== Translocase of outer mitochondrial membrane 70 (tomm70), Xenopus tropicalis [A0A6I8RA89] ==

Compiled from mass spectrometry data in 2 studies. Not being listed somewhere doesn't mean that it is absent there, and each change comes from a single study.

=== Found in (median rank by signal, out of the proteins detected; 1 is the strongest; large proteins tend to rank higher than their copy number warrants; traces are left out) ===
- embryo [#680 of 1900 (1 study)]
- toe tip [#1200 of 2300 (1 study)]
- toe tip with claw [#1300 of 2100 (1 study)]